## Os01g0207400 (Os01g0207400 protein), Oryza sativa

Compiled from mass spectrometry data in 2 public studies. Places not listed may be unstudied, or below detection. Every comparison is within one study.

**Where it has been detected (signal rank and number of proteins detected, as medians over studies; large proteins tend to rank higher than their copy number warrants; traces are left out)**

* shoot (Oryza sativa with Rhizoctonia solani): no. 1100 of 4300 (1 study)
* shoot: no. 1100 of 4300 (1 study)

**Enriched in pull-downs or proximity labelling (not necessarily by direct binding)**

* pull-down from GPX1-overexpressing line vs wild type, in pull-downs from native extracts of 2-week-old rice seedlings: 4.6-fold (n=3)